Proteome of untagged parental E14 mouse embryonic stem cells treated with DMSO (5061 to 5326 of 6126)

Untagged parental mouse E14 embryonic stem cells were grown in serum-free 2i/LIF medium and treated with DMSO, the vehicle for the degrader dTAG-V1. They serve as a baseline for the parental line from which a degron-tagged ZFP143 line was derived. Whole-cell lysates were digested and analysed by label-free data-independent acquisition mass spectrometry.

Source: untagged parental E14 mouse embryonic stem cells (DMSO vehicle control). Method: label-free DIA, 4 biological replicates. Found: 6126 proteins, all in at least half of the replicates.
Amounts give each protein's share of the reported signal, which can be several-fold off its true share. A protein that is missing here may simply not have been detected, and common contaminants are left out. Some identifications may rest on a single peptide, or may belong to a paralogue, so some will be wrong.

gene	protein	share (ppm)
Clasrp	CLK4-associating serine/arginine rich protein	4.6
Cavin4	Caveolae-associated protein 4	4.6
Rnf216	E3 ubiquitin-protein ligase RNF216	4.6
Calcoco2	Calcium-binding and coiled-coil domain-containing protein 2	4.6
Trit1	tRNA dimethylallyltransferase	4.6
Bicd2	Protein bicaudal D homolog 2	4.6
Ipo11	Importin-11	4.5
Ino80	Chromatin-remodeling ATPase INO80	4.5
Plekhg3	Pleckstrin homology domain-containing family G member 3	4.5
Ttc28	Tetratricopeptide repeat protein 28	4.5
Bend3	BEN domain-containing protein 3	4.5
Adam19	Disintegrin and metalloproteinase domain-containing protein 19	4.5
Cavin1	Caveolae-associated protein 1	4.5
Dppa3	Developmental pluripotency-associated protein 3	4.5
Frmd4a	FERM domain-containing protein 4A	4.5
Peg10	Retrotransposon-derived protein PEG10	4.5
Nthl1	Endonuclease III-like protein 1	4.5
Apobec3	DNA dC->dU-editing enzyme APOBEC-3	4.5
Gon7	EKC/KEOPS complex subunit GON7	4.5
Ccny	Cyclin-Y	4.5
Nubpl	Iron-sulfur cluster transfer protein NUBPL	4.5
Cmip	C-Maf-inducing protein	4.5
Wdr44	WD repeat-containing protein 44	4.5
Zic3	Zinc finger protein ZIC 3	4.4
Cux1	Homeobox protein cut-like 1	4.4
Scarb2	Lysosome membrane protein 2	4.4
Gk	Glycerol kinase	4.4
Pros1	Vitamin K-dependent protein S	4.4
Dcaf11	DDB1- and CUL4-associated factor 11	4.4
Aagab	Alpha- and gamma-adaptin-binding protein p34	4.4
Akap13	A-kinase anchor protein 13	4.4
Trmt61a	tRNA (adenine(58)-N(1))-methyltransferase catalytic subunit TRMT61A	4.4
Taf1a	TATA box-binding protein-associated factor RNA polymerase I subunit A	4.4
Polr3d	DNA-directed RNA polymerase III subunit RPC4	4.4
Rabl3	Rab-like protein 3	4.4
Zzz3	ZZ-type zinc finger-containing protein 3	4.4
Slc35e1	Solute carrier family 35 member E1	4.4
Polr3c	DNA-directed RNA polymerase III subunit RPC3	4.4
Gripap1	GRIP1-associated protein 1	4.4
Rchy1	RING finger and CHY zinc finger domain-containing protein 1	4.3
Kif14	Kinesin-like protein KIF14	4.3
Etnk1	Ethanolamine kinase 1	4.3
Smcr8	Guanine nucleotide exchange protein SMCR8	4.3
Rcn3	Reticulocalbin-3	4.3
Sugp2	SURP and G-patch domain-containing protein 2	4.3
Rad54b	DNA repair and recombination protein RAD54B	4.3
Arb2a	Cotranscriptional regulator ARB2A	4.3
Mvk	Mevalonate kinase	4.3
Taf1b	TATA box-binding protein-associated factor RNA polymerase I subunit B	4.3
Snx16	Sorting nexin-16	4.3
Spryd4	SPRY domain-containing protein 4	4.3
Dtx2	Probable E3 ubiquitin-protein ligase DTX2	4.3
Akr1b8	Aldose reductase-related protein 2	4.3
Pnkd	Probable thioesterase PNKD	4.3
Mapkapk2/Mapkapk3	MAP kinase-activated protein kinase 2	4.3
Stx18	Syntaxin-18	4.3
Syvn1	E3 ubiquitin-protein ligase synoviolin	4.2
Gdpgp1	GDP-D-glucose phosphorylase 1	4.2
Lrrc34	Leucine-rich repeat-containing protein 34	4.2
Smad4	Mothers against decapentaplegic homolog 4	4.2
Ammecr1	Nuclear protein AMMECR1	4.2
Alkbh3	Alpha-ketoglutarate-dependent dioxygenase alkB homolog 3	4.2
Dusp11	RNA/RNP complex-1-interacting phosphatase	4.2
Kbtbd8	Kelch repeat and BTB domain-containing protein 8	4.2
Rtn3	Reticulon-3	4.2
Acox3	Peroxisomal acyl-coenzyme A oxidase 3	4.2
Ss18l2	SS18-like protein 2	4.2
Cfp	Properdin	4.2
Svil	Supervillin	4.2
Ofd1	Centriole and centriolar satellite protein OFD1	4.2
Rnf34	E3 ubiquitin-protein ligase RNF34	4.2
Enox1	Ecto-NOX disulfide-thiol exchanger 1	4.2
Pcyt1b	Choline-phosphate cytidylyltransferase B	4.2
Mpg	DNA-3-methyladenine glycosylase	4.1
Polrmt	DNA-directed RNA polymerase, mitochondrial	4.1
Atg7	Ubiquitin-like modifier-activating enzyme ATG7	4.1
Mcf2l	Guanine nucleotide exchange factor DBS	4.1
Fam117a	Protein FAM117A	4.1
Thada	tRNA (32-2'-O)-methyltransferase regulator THADA	4.1
Gla	Alpha-galactosidase A	4.1
Thap4	Peroxynitrite isomerase THAP4	4.1
Map3k1	Mitogen-activated protein kinase kinase kinase 1	4.1
Pik3r2	Phosphatidylinositol 3-kinase regulatory subunit beta	4.1
Tm9sf4	Transmembrane 9 superfamily member 4	4.1
Parp4	Protein mono-ADP-ribosyltransferase PARP4	4.1
Pkig	cAMP-dependent protein kinase inhibitor gamma	4.1
Osbpl6	Oxysterol-binding protein-related protein 6	4.1
Bicra	BRD4-interacting chromatin-remodeling complex-associated protein	4.1
Dis3l	DIS3-like exonuclease 1	4.1
Znf652	Zinc finger protein 652	4.1
Wdr11	WD repeat-containing protein 11	4.1
Nat9	Alpha/beta-tubulin-N-acetyltransferase 9	4
Rb1cc1	RB1-inducible coiled-coil protein 1	4
Twsg1	Twisted gastrulation protein homolog 1	4
Myd88	Myeloid differentiation primary response protein MyD88	4
Trmo	tRNA (adenine(37)-N6)-methyltransferase	4
Eif2ak4	eIF-2-alpha kinase GCN2	4
Hps1	BLOC-3 complex member HPS1	4
Pals1	Protein PALS1	4
Cep350	Centrosome-associated protein 350	4
Apc	Adenomatous polyposis coli protein	4
Golph3	Golgi phosphoprotein 3	4
Bloc1s5	Biogenesis of lysosome-related organelles complex 1 subunit 5	4
Wdfy1	WD repeat and FYVE domain-containing protein 1	4
Dpp7	Dipeptidyl peptidase 2	4
Apbb1ip	Amyloid beta A4 precursor protein-binding family B member 1-interacting protein	4
Mtfr1	Mitochondrial fission regulator 1	4
Syn1	Synapsin-1	4
Gng12	Guanine nucleotide-binding protein G(I)/G(S)/G(O) subunit gamma-12	4
Rragb	Ras-related GTP-binding protein B	4
Ythdc2	3'-5' RNA helicase YTHDC2	4
Mrps12	Small ribosomal subunit protein uS12m	4
Acsm4	Acyl-coenzyme A synthetase ACSM4, mitochondrial	4
Mocs1	Molybdenum cofactor biosynthesis protein 1	4
Zfp36l1	mRNA decay activator protein ZFP36L1	4
Tk1	Thymidine kinase, cytosolic	4
Rnf4	E3 ubiquitin-protein ligase RNF4	3.9
Glrx2	Glutaredoxin-2, mitochondrial	3.9
Bet1	BET1 homolog	3.9
Fam107b	Protein FAM107B	3.9
Txnl4a	Thioredoxin-like protein 4A	3.9
Irgq	Immunity-related GTPase family Q protein	3.9
Fam118b	Protein FAM118B	3.9
Alg11	GDP-Man:Man(3)GlcNAc(2)-PP-Dol alpha-1,2-mannosyltransferase	3.9
Senp8	Sentrin-specific protease 8	3.9
Nt5c2	Cytosolic purine 5'-nucleotidase	3.9
Casp7	Caspase-7	3.9
Khnyn	Protein KHNYN	3.9
Rbm4b	RNA-binding protein 4B	3.9
Camkmt	Calmodulin-lysine N-methyltransferase	3.9
Kifap3	Kinesin-associated protein 3	3.9
Exog	Nuclease EXOG, mitochondrial	3.9
Cenpq	Centromere protein Q	3.9
Bphl	Serine hydrolase BPHL	3.9
Kdm1b	Lysine-specific histone demethylase 1B	3.9
Syap1	Synapse-associated protein 1	3.9
Tti2	TELO2-interacting protein 2	3.9
Tpcn1	Two pore calcium channel protein 1	3.9
Flywch1	FLYWCH-type zinc finger-containing protein 1	3.9
Adam17	Disintegrin and metalloproteinase domain-containing protein 17	3.9
Znf354b	Zinc finger protein 354B	3.8
Hdac5	Histone deacetylase 5	3.8
Mipep	Mitochondrial intermediate peptidase	3.8
Kctd3	BTB/POZ domain-containing protein KCTD3	3.8
Fsd1	Fibronectin type III and SPRY domain-containing protein 1	3.8
Tprkb	EKC/KEOPS complex subunit Tprkb	3.8
Cdk5rap1	Mitochondrial tRNA methylthiotransferase CDK5RAP1	3.8
Rabgef1	Rab5 GDP/GTP exchange factor	3.8
Ptrhd1	Putative peptidyl-tRNA hydrolase PTRHD1	3.8
Flcn	Folliculin	3.8
Q9CPS8	Small membrane A-kinase anchor protein	3.8
Eef1akmt4-Ece2	EEF1AKMT4-ECE2 readthrough transcript protein	3.8
Tram1	Translocating chain-associated membrane protein 1	3.8
Alkbh2	DNA oxidative demethylase ALKBH2	3.8
Stau2	Double-stranded RNA-binding protein Staufen homolog 2	3.8
Sptlc2	Serine palmitoyltransferase 2	3.8
Ppfia3	Liprin-alpha-3	3.8
Nek1	Serine/threonine-protein kinase Nek1	3.8
Sap30l	Histone deacetylase complex subunit SAP30L	3.8
Mrm2	rRNA methyltransferase 2, mitochondrial	3.8
Pomp	Proteasome maturation protein	3.7
Q9CR55	UPF0547 protein C16orf87 homolog	3.7
Traf3ip1	TRAF3-interacting protein 1	3.7
Kdm4b	Lysine-specific demethylase 4B	3.7
Ibtk	Inhibitor of Bruton tyrosine kinase	3.7
Sirt5	NAD-dependent protein deacylase sirtuin-5, mitochondrial	3.7
Bora	Protein aurora borealis	3.7
Kat2b	Histone acetyltransferase KAT2B	3.7
Cdkn2b	Cyclin-dependent kinase 4 inhibitor B	3.7
Rptor	Regulatory-associated protein of mTOR	3.7
Rasa4	Ras GTPase-activating protein 4	3.7
Xxylt1	Xyloside xylosyltransferase 1	3.7
Lmf2	Lipase maturation factor 2	3.7
Tbpl1	TATA box-binding protein-like 1	3.7
Pwwp2a	PWWP domain-containing protein 2A	3.7
Aptx	Aprataxin	3.7
Serpinb1a	Leukocyte elastase inhibitor A	3.7
Evl	Ena/VASP-like protein	3.7
Zfx	Zinc finger X-chromosomal protein	3.7
Septin10	Septin-10	3.7
Myorg	Myogenesis-regulating glycosidase	3.7
Lin9	Protein lin-9 homolog	3.7
Tmem168	Transmembrane protein 168	3.7
Ksr1	Kinase suppressor of Ras 1	3.7
Iba57	Iron-sulfur cluster assembly factor IBA57, mitochondrial	3.7
Eea1	Early endosome antigen 1	3.7
Ermp1	Endoplasmic reticulum metallopeptidase 1	3.7
Tsen15	tRNA-splicing endonuclease subunit Sen15	3.6
Arhgap23	Rho GTPase-activating protein 23	3.6
Rbmx2	RNA-binding motif protein, X-linked 2	3.6
Surf1	Surfeit locus protein 1	3.6
Rfx5	DNA-binding protein Rfx5	3.6
Rnf169	E3 ubiquitin-protein ligase RNF169	3.6
Lcn10	Epididymal-specific lipocalin-10	3.6
Dhx40	Probable ATP-dependent RNA helicase DHX40	3.6
Hyal2	Hyaluronidase-2	3.6
Znfx1	NFX1-type zinc finger-containing protein 1	3.6
Nfkb1	Nuclear factor NF-kappa-B p105 subunit	3.6
Exo1	Exonuclease 1	3.6
Gmcl1	Germ cell-less protein-like 1	3.6
Zfp42	Zinc finger protein 42	3.6
Fdx2	Ferredoxin-2, mitochondrial	3.6
Tdrd12	Putative ATP-dependent RNA helicase TDRD12	3.6
Fnip1	Folliculin-interacting protein 1	3.6
Spats2l	SPATS2-like protein	3.6
Pbx1	Pre-B-cell leukemia transcription factor 1	3.6
Chmp1b2	Charged multivesicular body protein 1B2	3.6
Taf3	Transcription initiation factor TFIID subunit 3	3.6
Tcf4	Transcription factor 4	3.6
Fam193b	Protein FAM193B	3.6
Itgb6	Integrin beta-6	3.6
Mtmr14	Phosphatidylinositol-3,5-bisphosphate 3-phosphatase MTMR14	3.5
Rtn4ip1	NAD(P)H oxidoreductase RTN4IP1, mitochondrial	3.5
Slc6a6	Sodium- and chloride-dependent taurine transporter	3.5
Neurl4	Neuralized-like protein 4	3.5
Ube2b	Ubiquitin-conjugating enzyme E2 B	3.5
Cibar1	CBY1-interacting BAR domain-containing protein 1	3.5
Ndufaf3	NADH dehydrogenase [ubiquinone] 1 alpha subcomplex assembly factor 3	3.5
Six4	Homeobox protein SIX4	3.5
Pacrgl	PACRG-like protein	3.5
Epb41l3	Band 4.1-like protein 3	3.5
Rab3a	Ras-related protein Rab-3A	3.5
Pan3	PAN2-PAN3 deadenylation complex subunit Pan3	3.5
Enkd1	Enkurin domain-containing protein 1	3.5
Arfgef2	Brefeldin A-inhibited guanine nucleotide-exchange protein 2	3.5
Zfp37	Zinc finger protein 37	3.5
Dync2i2	Cytoplasmic dynein 2 intermediate chain 2	3.5
Elovl1	Very long chain fatty acid elongase 1	3.5
Trmt44	Probable tRNA (uracil-O(2)-)-methyltransferase	3.5
Med12	Mediator of RNA polymerase II transcription subunit 12	3.5
Mrtfa	Myocardin-related transcription factor A	3.5
Ube2d2b	Ubiquitin-conjugating enzyme E2 D2B	3.5
Actbl2	Beta-actin-like protein 2	3.5
Tmub1	Transmembrane and ubiquitin-like domain-containing protein 1	3.5
Aamdc	Mth938 domain-containing protein	3.5
Tnk2	Activated CDC42 kinase 1	3.5
Hdhd5	Haloacid dehalogenase-like hydrolase domain-containing 5	3.4
Alg2	Alpha-1,3/1,6-mannosyltransferase ALG2	3.4
Ercc2	General transcription and DNA repair factor IIH helicase subunit XPD	3.4
Cox6b2	Cytochrome c oxidase subunit 6B2	3.4
Sharpin	Sharpin	3.4
Trmt13	tRNA:m(4)X modification enzyme TRM13 homolog	3.4
Fanci	Fanconi anemia group I protein homolog	3.4
Dennd6a	Protein DENND6A	3.4
Zdhhc5	Palmitoyltransferase ZDHHC5	3.4
Kif3a	Kinesin-like protein KIF3A	3.4
Mff	Mitochondrial fission factor	3.4
Smad3	Mothers against decapentaplegic homolog 3	3.4
Arhgap11a	Rho GTPase-activating protein 11A	3.4
Ppl	Periplakin	3.4
Zyx	Zyxin	3.4
Lcmt2	tRNA wybutosine-synthesizing protein 4	3.4
Nhsl1	NHS-like protein 1	3.4
Clspn	Claspin	3.4
Tex9	Testis-expressed protein 9	3.4
Ubxn2b	UBX domain-containing protein 2B	3.4
H6pd	GDH/6PGL endoplasmic bifunctional protein	3.4
Unkl	Putative E3 ubiquitin-protein ligase UNKL	3.4
Tecpr1	Tectonin beta-propeller repeat-containing protein 1	3.4
Guf1	Translation factor Guf1, mitochondrial	3.3
Mib2	E3 ubiquitin-protein ligase MIB2	3.3
Zrsr2/Zrsr2-ps1	U2 small nuclear ribonucleoprotein auxiliary factor 35 kDa subunit-related protein 2	3.3
Slc4a7	Sodium bicarbonate cotransporter 3	3.3
Tgm2	Protein-glutamine gamma-glutamyltransferase 2	3.3
Kmt5a	N-lysine methyltransferase KMT5A	3.3
Smtn	Smoothelin	3.3